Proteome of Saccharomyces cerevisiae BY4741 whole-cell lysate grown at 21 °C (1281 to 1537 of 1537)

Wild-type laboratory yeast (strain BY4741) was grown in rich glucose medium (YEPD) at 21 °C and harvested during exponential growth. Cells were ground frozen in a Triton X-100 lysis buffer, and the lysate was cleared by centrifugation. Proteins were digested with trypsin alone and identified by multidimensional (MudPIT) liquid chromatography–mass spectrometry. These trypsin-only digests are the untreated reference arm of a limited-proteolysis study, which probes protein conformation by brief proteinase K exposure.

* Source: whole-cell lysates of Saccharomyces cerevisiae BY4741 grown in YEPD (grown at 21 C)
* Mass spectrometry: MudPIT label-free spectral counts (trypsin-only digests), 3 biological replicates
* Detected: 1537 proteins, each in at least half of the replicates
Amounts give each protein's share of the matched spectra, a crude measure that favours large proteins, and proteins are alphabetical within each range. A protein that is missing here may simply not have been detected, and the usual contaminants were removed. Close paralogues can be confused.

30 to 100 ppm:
* ACL4, Assembly chaperone of RPL4
* AIM29, Altered inheritance rate of mitochondria protein 29
* AIM41, Altered inheritance of mitochondria protein 41, mitochondrial
* AKL1, Serine/threonine-protein kinase AKL1
* ALR1, Magnesium transporter ALR1
* AMD1, AMP deaminase
* APL6, AP-3 complex subunit beta
* ATG42, Vacuolar serine-type carboxypeptidase ATG42
* AVT1, Vacuolar amino acid transporter 1
* BNA5, Kynureninase
* BOI2, BEM1-interacting protein 2
* BRO1, Vacuolar-sorting protein BRO1
* BUD4, Bud site selection protein 4
* BUD6, Bud site selection protein 6
* BUR6, Negative cofactor 2 complex subunit alpha
* CAP1, F-actin-capping protein subunit alpha
* CAP2, F-actin-capping protein subunit beta
* CBK1, Serine/threonine-protein kinase CBK1
* CCC1, Protein CCC1
* CDC1, Cell division control protein 1
* CDC28, Cyclin-dependent kinase 1
* CHS5, Chitin biosynthesis protein CHS5
* CKA1, Casein kinase II subunit alpha
* CMS1, Protein CMS1
* COG8, Conserved oligomeric Golgi complex subunit 8
* COX12, Cytochrome c oxidase subunit 12, mitochondrial
* COX13, Cytochrome c oxidase subunit 13, mitochondrial
* COY1, Protein CASP
* CSM1, Monopolin complex subunit CSM1
* CUE5, Ubiquitin-binding protein CUE5
* CYC1, Cytochrome c isoform 1
* CYC8, General transcriptional corepressor CYC8
* DCP1, mRNA-decapping enzyme subunit 1
* DDP1, Diphosphoinositol polyphosphate phosphohydrolase DDP1
* DFM1, DER1-like family member protein 1
* DIG1, Down-regulator of invasive growth 1
* DIP2, U3 small nucleolar RNA-associated protein 12
* DIS3, Exosome complex exonuclease DIS3
* DOP1, Protein DOP1
* DPH5, Diphthine methyl ester synthase
* DTD1, D-aminoacyl-tRNA deacylase
* EFR3, Protein EFR3
* EMC4, ER membrane protein complex subunit 4
* EMG1, Ribosomal RNA small subunit methyltransferase NEP1
* ENP2, Ribosome biogenesis protein ENP2
* ERV2, FAD-linked sulfhydryl oxidase ERV2
* FAL1, ATP-dependent RNA helicase FAL1
* FET4, Low-affinity Fe(2+) transport protein
* FOL2, GTP cyclohydrolase 1
* FRE1, Ferric/cupric reductase transmembrane component 1
* FSH3, Family of serine hydrolases 3
* FTR1, Plasma membrane iron permease
* GAL1, Galactokinase
* GCD14, tRNA (adenine(58)-N(1))-methyltransferase catalytic subunit TRM61
* GGA1, ADP-ribosylation factor-binding protein GGA1
* GLC3, 1,4-alpha-glucan-branching enzyme
* GLC8, Protein GLC8
* GLE1, mRNA export factor GLE1
* GON7, EKC/KEOPS complex subunit GON7
* GOR1, Glyoxylate reductase 1
* GPA1, Guanine nucleotide-binding protein alpha-1 subunit
* GPT2, Glycerol-3-phosphate O-acyltransferase 2
* GYP6, GTPase-activating protein GYP6
* HFD1, Fatty aldehyde dehydrogenase HFD1
* HGH1, Protein HGH1
* HSF1, Heat shock transcription factor
* HSP150/CIS3/PIR1/…, Cell wall mannoprotein HSP150
* IGO1, mRNA stability protein IGO1
* IOC2, ISWI one complex protein 2
* IOC3, ISWI one complex protein 3
* ISD11, Protein ISD11
* IXR1, Intrastrand cross-link recognition protein
* KCS1, Inositol hexakisphosphate kinase 1
* KIN4, Serine/threonine-protein kinase KIN4
* LCP5, U3 small nucleolar ribonucleoprotein protein LCP5
* LEM3, Phospholipid-transporting ATPase accessory subunit LEM3
* LRG1, Rho-GTPase-activating protein LRG1
* LRO1, Phospholipid:diacylglycerol acyltransferase
* LSB5, LAS seventeen-binding protein 5
* MED8, Mediator of RNA polymerase II transcription subunit 8
* MFT1, THO complex subunit MFT1
* MGM1, Dynamin-like GTPase MGM1, mitochondrial
* MNN1, Alpha-1,3-mannosyltransferase MNN1
* MRP1, Small ribosomal subunit protein mS43
* MRS6, Rab proteins geranylgeranyltransferase component A
* MSB1, Morphogenesis-related protein MSB1
* MSC3, Meiotic sister-chromatid recombination protein 3
* MSC6, Meiotic sister-chromatid recombination protein 6, mitochondrial
* MSH6, DNA mismatch repair protein MSH6
* MVB12, Multivesicular body sorting factor 12
* NAS2, Probable 26S proteasome regulatory subunit p27
* NFS1, Cysteine desulfurase, mitochondrial
* NIC96, Nucleoporin NIC96
* NP_013903.1, hypothetical protein YMR178W
* NP_878098.1, hypothetical protein YIL002W-A
* NSA2, Ribosome biogenesis protein NSA2
* NUF2, Kinetochore protein NUF2
* NUP116, Nucleoporin NUP116/NSP116
* NUP42, Nucleoporin NUP42
* NUP85, Nucleoporin NUP85
* NUT1, Mediator of RNA polymerase II transcription subunit 5
* OM45, Mitochondrial outer membrane protein OM45
* OSH6, Oxysterol-binding protein homolog 6
* PAM17, Presequence translocated-associated motor subunit PAM17, mitochondrial
* PBS2, MAP kinase kinase PBS2
* PCT1, Choline-phosphate cytidylyltransferase
* PDS5, Sister chromatid cohesion protein PDS5
* PEA2, Protein PEA2
* PGA2, Processing of GAS1 and ALP protein 2
* PHO13, 4-nitrophenylphosphatase
* PHO5, Repressible acid phosphatase
* PMR1, Calcium-transporting ATPase 1
* PMT3, Dolichyl-phosphate-mannose--protein mannosyltransferase 3
* PNC1, Nicotinamidase
* POL12, DNA polymerase alpha subunit B
* PRE2, Proteasome subunit beta type-5
* PRS4/PRS2, Ribose-phosphate pyrophosphokinase 4
* PSG1, PMA1 stabilization in the Golgi protein 1
* PTC5, [Pyruvate dehydrogenase [acetyl-transferring]]-phosphatase 1, mitochondrial
* PUB1, Nuclear and cytoplasmic polyadenylated RNA-binding protein PUB1
* PUF3, mRNA-binding protein PUF3
* RAS2, Ras-like protein 2
* RGD2, Rho-GTPase-activating protein RGD2
* RIP1, Cytochrome b-c1 complex subunit Rieske, mitochondrial
* RPA12, DNA-directed RNA polymerase I subunit RPA12
* RPH1, DNA damage-responsive transcriptional repressor RPH1
* RPL24B, Large ribosomal subunit protein eL24B
* RPN3, 26S proteasome regulatory subunit RPN3
* RRP8, 25S rRNA (adenine(645)-N(1))-methyltransferase
* RSC58, Chromatin structure-remodeling complex protein RSC58
* SAP155, SIT4-associating protein SAP155
* SDH1, Succinate dehydrogenase [ubiquinone] flavoprotein subunit, mitochondrial
* SDS23, Protein SDS23
* SEC66, Translocation protein SEC66
* SEG1, Eisosome protein SEG1
* SET2, Histone-lysine N-methyltransferase, H3 lysine-36 specific
* SGM1, Protein SGM1
* SHR3, Secretory component protein SHR3
* SKN7, Transcription factor SKN7
* SLF1, Protein SLF1
* SLH1, RQC trigger complex helicase SLH1
* SLX9, Ribosome biogenesis protein SLX9
* SOP4, Protein SOP4
* SSH1, Sec sixty-one protein homolog
* STE2, Pheromone alpha factor receptor
* STT4, Phosphatidylinositol 4-kinase STT4
* STU2, Protein STU2
* SWI6, Regulatory protein SWI6
* SYH1, SMY2 homolog 2
* SYO1, Synchronized import protein 1
* TAN1, tRNA acetyltransferase TAN1
* TAT1, Valine/tyrosine/tryptophan amino-acid permease 1
* TDA3, Putative oxidoreductase TDA3
* THO2, THO complex subunit 2
* TIF6, Eukaryotic translation initiation factor 6
* TMA17, Translation machinery-associated protein 17
* TOP1, DNA topoisomerase 1
* TPS3, Trehalose synthase complex regulatory subunit TPS3
* TRA1, SAGA complex/NuA4 acetyltransferase complex subunit TRA1
* TRM9, tRNA (carboxymethyluridine(34)-5-O)-methyltransferase
* TSC13, Very-long-chain enoyl-CoA reductase
* TY1A-MR1, Transposon Ty1-MR1 Gag polyprotein
* TYW1, S-adenosyl-L-methionine-dependent tRNA 4-demethylwyosine synthase
* UTP13, U3 small nucleolar RNA-associated protein 13
* VAC14, Vacuole morphology and inheritance protein 14
* VMS1, tRNA endonuclease VMS1
* VPH2, Vacuolar ATPase assembly integral membrane protein VPH2
* VPS53, Vacuolar protein sorting-associated protein 53
* VTS1, RNA-binding protein VTS1
* XPT1, Xanthine phosphoribosyltransferase 1
* YER134C, Putative magnesium-dependent phosphatase YER134C
* YGL039W, Putative uncharacterized oxidoreductase YGL039W
* YPR127W, Putative pyridoxal reductase
* YPR172W, Pyridoxamine 5'-phosphate oxidase homolog
* YPT31, GTP-binding protein YPT31/YPT8
* YPT7, Ypt/Rab-type GTPase YPT7
* YRB2, Ran-specific GTPase-activating protein 2
* ZNG1, Zinc-regulated GTPase metalloprotein activator 1

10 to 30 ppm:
* AFG3, Mitochondrial inner membrane m-AAA protease component YTA10
* ALB1, Ribosome biogenesis protein ALB1
* ARC40, Actin-related protein 2/3 complex subunit 1
* ARE2, Sterol O-acyltransferase 2
* ARO9, Aromatic amino acid aminotransferase 2
* ATP19, ATP synthase subunit K, mitochondrial
* BDP1, Transcription factor TFIIIB component B''
* BRF1, Transcription factor IIIB 70 kDa subunit
* CYM1, Presequence protease, mitochondrial
* DOM34, Protein DOM34
* DSS4, Protein DSS4
* ELP3, Elongator complex protein 3
* ENT1, Epsin-1
* ERG12, Mevalonate kinase
* ERG3, Delta(7)-sterol 5(6)-desaturase ERG3
* ERV46, ER-derived vesicles protein ERV46
* FAP7, Adenylate kinase isoenzyme 6 homolog FAP7
* FYV8, Protein FYV8
* GAA1, GPI transamidase component GAA1
* GBP2, Serine/arginine (SR)-type shuttling mRNA binding protein GBP2
* GCG1, Glutathione-specific gamma-glutamylcyclotransferase
* HEH2, Inner nuclear membrane protein HEH2
* HFI1, SAGA complex subunit HFI1
* HSH49, Protein HSH49
* INH1, F(1)-ATPase inhibitor IF(1), mitochondrial
* ISN1, IMP-specific 5'-nucleotidase 1
* KRE5, Killer toxin-resistance protein 5
* LIP5, Lipoyl synthase, mitochondrial
* MCD4, GPI ethanolamine phosphate transferase 1
* MCX1, ATP-dependent clpX-like chaperone, mitochondrial
* MIT1, Transcriptional regulator MIT1
* MRX12, MIOREX complex component 12
* NMD2, Nonsense-mediated mRNA decay protein 2
* NNR1, NAD(P)H-hydrate epimerase
* NOC4, Nucleolar complex protein 4
* NOP9, Nucleolar protein 9
* PCC1, EKC/KEOPS complex subunit PCC1
* PDR15, ATP-dependent permease PDR15
* PER33, Pore and endoplasmic reticulum protein of 33 kDa
* PEX30, Peroxisomal membrane protein PEX30
* PHO87, Inorganic phosphate transporter PHO87
* PIK1, Phosphatidylinositol 4-kinase PIK1
* POL1, DNA polymerase alpha catalytic subunit A
* PRB1, Cerevisin
* PRP8, Pre-mRNA-splicing factor 8
* PTA1, Pre-tRNA-processing protein PTA1
* PTC3, Protein phosphatase 2C homolog 3
* PYK2, Pyruvate kinase 2
* REE1, Regulation of enolase protein 1
* REH1, Cytoplasmic 60S subunit biogenesis factor REH1
* RPF1, Ribosome production factor 1
* RPL7B, Large ribosomal subunit protein uL30B
* RPL9B, Large ribosomal subunit protein uL6B
* RPS31, Ubiquitin-ribosomal protein eS31 fusion protein
* RQT4, RQC trigger complex subunit RQT4
* RRP17, Ribosomal RNA-processing protein 17
* RSM7, Small ribosomal subunit protein uS7m
* SFB2, SED5-binding protein 2
* SOL1, 6-phosphogluconolactonase-like protein 1
* SRP102, Signal recognition particle receptor subunit beta
* SSA3, Heat shock protein SSA3
* SVP26, Protein SVP26
* SWP1, Dolichyl-diphosphooligosaccharide--protein glycosyltransferase subunit SWP1
* TAF6, SAGA complex/transcription factor TFIID complex subunit TAF6
* TBF1, Protein TBF1
* TFC4, Transcription factor tau 131 kDa subunit
* TFC7, Transcription factor tau 55 kDa subunit
* TOS1, Probable circularly permuted 1,3-beta-glucanase TOS1
* TRM11, tRNA (guanine(10)-N(2))-methyltransferase
* TSA2, Peroxiredoxin TSA2
* UBC9, SUMO-conjugating enzyme UBC9
* VPS5, Vacuolar protein sorting-associated protein 5
* YCK3, Casein kinase I homolog 3
* YFH1, Frataxin homolog, mitochondrial
* YLR361C-A, Uncharacterized protein YLR361C-A
* YML131W, Uncharacterized membrane protein YML131W
* YPD1, Phosphorelay intermediate protein YPD1

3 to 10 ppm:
* NCS2, Cytoplasmic tRNA 2-thiolation protein 2
* TY2B-B/TY2B-C/TY2B-DR1/…, Transposon Ty2-B Gag-Pol polyprotein